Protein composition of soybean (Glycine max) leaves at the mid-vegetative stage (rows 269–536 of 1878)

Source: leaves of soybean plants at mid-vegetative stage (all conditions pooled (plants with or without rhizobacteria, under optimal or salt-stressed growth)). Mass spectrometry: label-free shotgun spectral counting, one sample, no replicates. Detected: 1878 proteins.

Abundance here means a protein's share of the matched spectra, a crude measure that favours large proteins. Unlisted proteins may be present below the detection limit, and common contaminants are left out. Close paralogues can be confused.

Fructose-1,6-bisphosphatase, cytosolic (LOC100812684): 830 ppm; Subtilisin-like protease (LOC100795195): 830 ppm; carotenoid 9,10-dioxygenase (LOC100789210): 830 ppm; Alpha-1,4 glucan phosphorylase (LOC100789789): 830 ppm; Alpha-1,4 glucan phosphorylase (LOC100806646): 810 ppm; Plastocyanin (LOC100499708): 810 ppm; transketolase (LOC100805786): 810 ppm; Fructose-bisphosphate aldolase (LOC100798677): 810 ppm; Small ribosomal subunit protein cS22 (LOC100783567): 810 ppm; Small ribosomal subunit protein bS1c (LOC100812847): 810 ppm; Nodulin-related protein 1 (LOC100813859): 810 ppm; malate dehydrogenase (LOC100814078): 810 ppm; Heat shock 70 kDa protein, mitochondrial (LOC100796791): 810 ppm; ATP synthase subunit gamma (LOC100813657): 810 ppm; PDZ domain-containing protein (LOC100783304): 810 ppm; Uncharacterized protein (LOC547838): 780 ppm; aminobutyraldehyde dehydrogenase (BADH2): 780 ppm; Clp R domain-containing protein (LOC100816840): 780 ppm; Pyruvate, phosphate dikinase (LOC100786435): 780 ppm.
Thaumatin-like protein (LOC100804547): 780 ppm; Aspartic proteinase (LOC100776327): 780 ppm; Cytochrome b6 (petB): 780 ppm; Malate dehydrogenase (GLYMA_08G063800): 780 ppm; Peptidyl-prolyl cis-trans isomerase 2 (CYP2): 780 ppm; DUF642 domain-containing protein (LOC100813910): 780 ppm; Rhodanese domain-containing protein (LOC100810796): 750 ppm; K Homology domain-containing protein (LOC100782717): 750 ppm; NAD(P)-binding domain-containing protein (LOC100794855): 750 ppm; NmrA-like domain-containing protein (LOC100813308): 750 ppm; Ig-like domain-containing protein (LOC100813658): 750 ppm; Subtilisin-like protease SBT1.4 (LOC100796787): 750 ppm; Uncharacterized protein (PIP2-8): 750 ppm; Ribosomal protein L2 (LOC100802137): 750 ppm; Uncharacterized protein (GLYMA_13G267900): 750 ppm; Cysteine proteinase inhibitor (N2): 730 ppm; Plastid lipid-associated protein/fibrillin conserved domain-containing protein (LOC100815867): 730 ppm; ATP synthase subunit O, mitochondrial (LOC100790990): 730 ppm; Ribosome-recycling factor, chloroplastic (LOC100794560): 730 ppm.
Carboxypeptidase (LOC100804815): 730 ppm; Succinate--CoA ligase (LOC100527938): 730 ppm; Peptidase C1A papain C-terminal domain-containing protein (LOC100788988): 730 ppm; 4-alpha-glucanotransferase (LOC100793021): 730 ppm; CRAL-TRIO domain-containing protein (LOC100806382): 730 ppm; Ferredoxin (LOC100813636): 730 ppm; STI1/HOP DP domain-containing protein (LOC100784610): 730 ppm; NAD(P)H dehydrogenase (quinone) (LOC100305601): 730 ppm; Complex III subunit II (LOC100799274): 730 ppm; Plastocyanin (LOC100306554): 730 ppm; Germin-like protein (GLYMA_07G038500): 730 ppm; Protoporphyrinogen oxidase (LOC100810190): 730 ppm; NADH:flavin oxidoreductase/NADH oxidase N-terminal domain-containing protein (LOC100803381): 730 ppm; Geranylgeranyl diphosphate reductase, chloroplastic (LOC100814603): 700 ppm; Enoyl reductase (ER) domain-containing protein (LOC100780585): 700 ppm; O-methyltransferase domain-containing protein (GLYMA_12G109800): 700 ppm; fructokinase (LOC100814192): 700 ppm; Glucose-6-phosphate 1-dehydrogenase (G6PDH8): 700 ppm; Harpin binding protein 1 (HrBP1): 700 ppm.
Ferritin (H-1): 700 ppm; Uncharacterized protein (LOC100500267): 700 ppm; Thylakoid soluble phosphoprotein TSP9 (LOC100788940): 700 ppm; Mitochondrial phosphate transporter (LOC548006): 700 ppm; Glycosyltransferase (LOC100810117): 700 ppm; V-type proton ATPase subunit G (LOC100499803): 700 ppm; Pyruvate kinase (GLYMA_20G024800): 700 ppm; Chlorophyll a-b binding protein, chloroplastic (cab3): 700 ppm; Cytosol aminopeptidase domain-containing protein (LOC100787686): 700 ppm; Glutathione reductase, chloroplastic (GR): 700 ppm; Xylose isomerase (LOC100804624): 700 ppm; Adenosine kinase (GLYMA_13G144800): 700 ppm; Glycine cleavage system P protein (LOC100819714): 670 ppm; Small ribosomal subunit protein uS3c (rps3): 670 ppm; RRM domain-containing protein (LOC100796543): 670 ppm; RRM domain-containing protein (LOC100801562): 670 ppm; ATP synthase 24 kDa subunit, mitochondrial (LOC100811840): 670 ppm; Thylakoid lumenal 17.4 kDa protein, chloroplastic (LOC100785667): 670 ppm; V-type proton ATPase subunit E (LOC100795235): 670 ppm.
Enoyl reductase (ER) domain-containing protein (LOC100790762): 670 ppm; Glyoxylate/succinic semialdehyde reductase 2, chloroplastic (LOC100781928): 670 ppm; Superoxide dismutase (SODB2): 670 ppm; NADPH-protochlorophyllide oxidoreductase (LOC100785637): 670 ppm; Pectin acetylesterase (LOC100781246): 670 ppm; Oxygen-dependent coproporphyrinogen-III oxidase, chloroplastic (CPX): 670 ppm; AAA+ ATPase domain-containing protein (LOC100776268): 640 ppm; Citrate synthase (LOC100781418): 640 ppm; Dipeptidylpeptidase IV N-terminal domain-containing protein (LOC100791865): 640 ppm; Delta-aminolevulinic acid dehydratase, chloroplastic (HEMB): 640 ppm; Thioredoxin domain-containing protein (LOC100818054): 640 ppm; Chlorophyll a-b binding protein, chloroplastic (LOC100794604): 640 ppm; adenylate kinase (LOC100814972): 640 ppm; Chlorophyll a-b binding protein, chloroplastic (LOC100817348): 640 ppm; ATP citrate synthase (LOC100795745): 640 ppm; Remorin (LOC100499700): 640 ppm; Uncharacterized protein (LOC100799817): 640 ppm; ACT domain-containing protein ACR (LOC100817063): 640 ppm; Dehydrin (LOC100816984): 640 ppm.
D-3-phosphoglycerate dehydrogenase (LOC100819264): 640 ppm; 26S proteasome non-ATPase regulatory subunit 2 homolog (LOC100777078): 620 ppm; ribulose-phosphate 3-epimerase (LOC100817791): 620 ppm; MAR-binding filament-like protein 1-1 (LOC100812554): 620 ppm; Uncharacterized protein (LOC100802675): 620 ppm; FAS1 domain-containing protein (LOC100799605): 620 ppm; O-methyltransferase SOMT-9 (SOMT-9): 620 ppm; Lactoylglutathione lyase (GLYI-8): 620 ppm; Sulfite reductase [ferredoxin], chloroplastic (LOC100790764): 620 ppm; Eukaryotic translation initiation factor 5A (LOC100499632): 620 ppm; Uncharacterized protein (LOC100815571): 620 ppm; Peptidase A1 domain-containing protein (LOC100796818): 620 ppm; Aminomethyltransferase (LOC100809241): 620 ppm; UDP-glucose 6-dehydrogenase 1 (UGD1): 620 ppm; Translationally-controlled tumor protein homolog (TCTP): 620 ppm; 14-3-3 protein SGF14j (SGF14J): 620 ppm; Probable glutamyl endopeptidase, chloroplastic (LOC547526): 620 ppm; Protein disulfide-isomerase (LOC100804924): 620 ppm; Soyasaponin III rhamnosyltransferase (GmSGT3): 620 ppm.
Aminotransferase class I/classII large domain-containing protein (LOC100787173): 620 ppm; Patatin (LOC100802114): 590 ppm; GTP-binding nuclear protein (LOC100813605): 590 ppm; Fructose-bisphosphate aldolase (LOC100778363): 590 ppm; Nucleoside diphosphate kinase (LOC100527141): 590 ppm; Carbamoyl phosphate synthase arginine-specific large chain, chloroplastic (LOC100819867): 590 ppm; Small ribosomal subunit protein uS2 (O22518): 590 ppm; Large ribosomal subunit protein uL6 N-terminal domain-containing protein (LOC100784101): 590 ppm; NAD-dependent epimerase/dehydratase domain-containing protein (LOC100799721): 590 ppm; peptidylprolyl isomerase (LOC100812632): 590 ppm; Aspartate aminotransferase (AAT): 590 ppm; Plastid lipid-associated protein/fibrillin conserved domain-containing protein (LOC100806895): 590 ppm; Proteasome subunit alpha type (LOC100796147): 590 ppm; caffeate O-methyltransferase (IMT1): 590 ppm; Enoyl reductase (ER) domain-containing protein (LOC100811802): 590 ppm; Monocopper oxidase-like protein SKU5 (LOC100788318): 590 ppm; Large ribosomal subunit protein uL18 C-terminal eukaryotes domain-containing protein (LOC100786189): 590 ppm; Biotin carboxylase (accC-3): 590 ppm; Ribosomal protein L30 ferredoxin-like fold domain-containing protein (LOC100305682): 590 ppm.
Purple acid phosphatase (Pap3): 590 ppm; alanine transaminase (ALAAT1): 590 ppm; 4-hydroxy-3-methylbut-2-enyl diphosphate reductase (LOC100805941): 590 ppm; Glutathione reductase (LOC100783766): 560 ppm; Chaperonin CPN60-2, mitochondrial (LOC100788248): 560 ppm; magnesium-protoporphyrin IX monomethyl ester (oxidative) cyclase (LOC100805393): 560 ppm; Ras-related protein Rab7 (Q43463): 560 ppm; PdxS/SNZ N-terminal domain-containing protein (LOC100816306): 560 ppm; isopentenyl-diphosphate Delta-isomerase (LOC100783078): 560 ppm; NADP-dependent oxidoreductase domain-containing protein (LOC100806500): 560 ppm; Plasma membrane ATPase (LOC100802859): 560 ppm; Alpha-mannosidase (LOC100798150): 560 ppm; glutathione transferase (GSTF13): 560 ppm; Acid phosphatase (LOC100795218): 560 ppm; 40S ribosomal protein S12 (LOC100500093): 560 ppm; Uncharacterized protein (LOC100805016): 560 ppm; Uncharacterized protein (LOC100782753): 560 ppm; sulfate adenylyltransferase (LOC547634): 560 ppm; Bet v I/Major latex protein domain-containing protein (LOC100499973): 560 ppm.
Leucine-rich repeat-containing N-terminal plant-type domain-containing protein (LOC100781948): 560 ppm; NADP-dependent oxidoreductase domain-containing protein (LOC100801237): 560 ppm; NmrA-like domain-containing protein (LOC100797608): 560 ppm; Large ribosomal subunit protein uL6 alpha-beta domain-containing protein (LOC100810611): 560 ppm; RNA helicase (LOC100796232): 540 ppm; Annexin (LOC100784424): 540 ppm; Acyl carrier protein (LOC100500644): 540 ppm; CP12 domain-containing protein (LOC100803973): 540 ppm; signal-recognition-particle GTPase (LOC100782581): 540 ppm; Uncharacterized protein (LOC100790578): 540 ppm; Water stress and hypersensitive response domain-containing protein (LOC100800203): 540 ppm; Uncharacterized protein (LOC100780325): 540 ppm; serine--tRNA ligase (LOC100806082): 540 ppm; Carboxypeptidase (LOC100794318): 540 ppm; Hydroperoxide lyase (HPL): 540 ppm; Tubulin alpha chain (LOC100787058): 540 ppm; Glutathione peroxidase (LOC100306570): 540 ppm; 14-3-3-like protein D (GF14D): 540 ppm; dihydrolipoyllysine-residue succinyltransferase (LOC100799149): 540 ppm.
40S ribosomal protein S8 (LOC100500112): 540 ppm; Germin-like protein (GER10): 540 ppm; Glutathione S-transferase (GSTa): 540 ppm; Granule-bound starch synthase 1, chloroplastic/amyloplastic (LOC100817424): 540 ppm; Ketol-acid reductoisomerase, chloroplastic (LOC100789879): 540 ppm; Uncharacterized protein (GLYMA_18G234300): 540 ppm; Uncharacterized protein (LOC100794483): 540 ppm; Membrane-associated 30 kDa protein, chloroplastic (LOC100781742): 540 ppm; Chlorophyll a-b binding protein, chloroplastic (LOC100783223): 540 ppm; Proteasome subunit beta (LOC100306158): 540 ppm; Uncharacterized protein (GLYMA_10G042000): 540 ppm; Large ribosomal subunit protein uL5c (LOC100818896): 540 ppm; Glutaredoxin-dependent peroxiredoxin (LOC100500627): 540 ppm; Leucine rich repeat protein (LOC100804739): 510 ppm; Aldehyde dehydrogenase (ALDH3I1): 510 ppm; Formate--tetrahydrofolate ligase (LOC100806844): 510 ppm; Calnexin homolog (LOC100810595): 510 ppm; Peptidase C14 caspase domain-containing protein (LOC100802658): 510 ppm; glycerate dehydrogenase (P42-1): 510 ppm.
Rhodanese domain-containing protein (LOC100806845): 510 ppm; Glutathione peroxidase (LOC100305775): 510 ppm; Thioredoxin domain-containing protein (LOC100305596): 510 ppm; Guanosine nucleotide diphosphate dissociation inhibitor (LOC100784639): 510 ppm; MPBQ/MBSQ family SAM-binding methyltransferase profile domain-containing protein (LOC100783986): 510 ppm; Chlorophyll a-b binding protein, chloroplastic (LOC100789786): 510 ppm; V-type proton ATPase subunit C (LOC100813963): 510 ppm; Uncharacterized protein (LOC100527559): 510 ppm; ADP/ATP translocase (LOC100789942): 510 ppm; Lipocalin/cytosolic fatty-acid binding domain-containing protein (LOC100814557): 510 ppm; peptide-methionine (S)-S-oxide reductase (LOC100796273): 510 ppm; Magnesium-protoporphyrin IX methyltransferase C-terminal domain-containing protein (LOC100817017): 510 ppm; Stress-response A/B barrel domain-containing protein (LOC100527770): 510 ppm; Superoxide dismutase (LOC100785490): 510 ppm; Photosystem I reaction center subunit XI, chloroplastic (LOC100527240): 510 ppm; glutamate synthase (ferredoxin) (GLYMA_03G128300): 510 ppm; 3-isopropylmalate dehydrogenase (LOC100793433): 510 ppm; Plant basic secretory protein (BSP) family protein (LOC100527902): 510 ppm; protein disulfide-isomerase (LOC100037471): 510 ppm.
Acetyl-CoA C-acetyltransferase (LOC100776777): 510 ppm; CobW C-terminal domain-containing protein (LOC100820337): 510 ppm; glucose-6-phosphate 1-epimerase (LOC100797902): 480 ppm; Uncharacterized protein (LOC100783652): 480 ppm; Aspartyl aminopeptidase (LOC100781379): 480 ppm; UspA domain-containing protein (GLYMA_01G106200): 480 ppm; Importin subunit alpha (LOC100780020): 480 ppm; Ribosomal protein L15 (LOC100305473): 480 ppm; Glutaredoxin domain-containing protein (LOC100790493): 480 ppm; Rhodanese domain-containing protein (LOC100784482): 480 ppm; Uncharacterized protein (LOC100798965): 480 ppm; Abscisic stress ripening-like protein (LOC732594): 480 ppm; Dirigent protein (DRR1): 480 ppm; Thaumatin-like protein (LOC100816057): 480 ppm; Bifunctional inhibitor/plant lipid transfer protein/seed storage helical domain-containing protein (GLYMA_11G251100): 480 ppm; 26S proteasome regulatory subunit 6B homolog (LOC100819819): 480 ppm; Uncharacterized protein (PIP1-7): 480 ppm; ABC transporter domain-containing protein (LOC100798005): 480 ppm; Glutamate decarboxylase (GLYMA_16G218500): 480 ppm.
Pyruvate kinase (LOC100801466): 480 ppm; Cytochrome b559 subunit alpha (psbE): 480 ppm; ATP synthase subunit d, mitochondrial (LOC100306184): 480 ppm; Porphobilinogen deaminase, chloroplastic (LOC100812733): 480 ppm; UDP-arabinopyranose mutase (LOC100784882): 480 ppm; Cytochrome c domain-containing protein (LOC100789781): 480 ppm; Lactoylglutathione lyase (GLYI-21): 480 ppm; Histidine kinase/HSP90-like ATPase domain-containing protein (LOC100194422): 480 ppm; small monomeric GTPase (LOC100499682): 480 ppm; Proteasome subunit alpha type-3 (C6TMD6): 480 ppm; PsbP C-terminal domain-containing protein (LOC100305918): 480 ppm; Purple acid phosphatase (PAP25): 480 ppm; Large ribosomal subunit protein uL10c (LOC100791748): 480 ppm; FAS1 domain-containing protein (LOC100780407): 480 ppm; Outer envelope pore protein 24, chloroplastic (LOC100802815): 480 ppm; Nucleoside diphosphate kinase (LOC100811753): 460 ppm; 5-methyltetrahydropteroyltriglutamate--homocysteine S-methyltransferase (LOC100776541): 460 ppm; Annexin (ANNEXIN): 460 ppm; Peroxisomal biogenesis factor 11 family protein (LOC100301880): 460 ppm.
Uncharacterized protein (LOC100815181): 460 ppm; GrpE protein homolog (LOC100794766): 460 ppm; 60S ribosomal protein L13 (LOC100805957): 460 ppm; Phosphomannomutase (PMM): 460 ppm; FAD-binding FR-type domain-containing protein (LOC100796877): 460 ppm; MBD domain-containing protein (LOC100800976): 460 ppm; diaminopimelate decarboxylase (LOC100786832): 460 ppm; Small ribosomal subunit protein uS4c (rps4): 460 ppm; Proteasome subunit beta (LOC100810291): 460 ppm; Uncharacterized protein (LOC100500269): 460 ppm; Large ribosomal subunit protein uL3c (LOC100802392): 460 ppm; Putative Kunitz trypsin protease inhibitor (KTI-3): 460 ppm; Alpha/beta hydrolase fold-3 domain-containing protein (LOC100800733): 460 ppm; Fumarylacetoacetase (LOC100817986): 460 ppm; Thioredoxin domain-containing protein (LOC100499879): 460 ppm; Cytochrome b6-f complex subunit 4 (petD): 460 ppm; Glyceraldehyde-3-phosphate dehydrogenase (GAPC1): 460 ppm; Proteasome subunit alpha type (LOC100799108): 460 ppm; Hyaluronan/mRNA-binding protein domain-containing protein (LOC100791259): 460 ppm.
acetyl-CoA C-acyltransferase (LOC100789930): 460 ppm; 14-3-3-like protein A (GF14A): 460 ppm.